## Rattus norvegicus Ndufa4l2 NDUFA4, mitochondrial complex associated like 2

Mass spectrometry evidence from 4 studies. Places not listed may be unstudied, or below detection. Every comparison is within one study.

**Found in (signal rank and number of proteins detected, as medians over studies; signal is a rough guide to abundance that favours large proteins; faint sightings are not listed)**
• cultured neuronal cells: #680 of 6300 (1 study)
• glomerulus: #1300 of 6200 (1 study)
• PC12 cells: #1300 of 3600 (1 study)
• kidney tubules: #3700 of 5900 (1 study)
• heart: #4700 of 6700 (1 study)

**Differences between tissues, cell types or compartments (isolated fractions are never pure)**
• tubules vs glomeruli, after ex vivo perifusion [Rattus norvegicus]: 8x lower (n=3)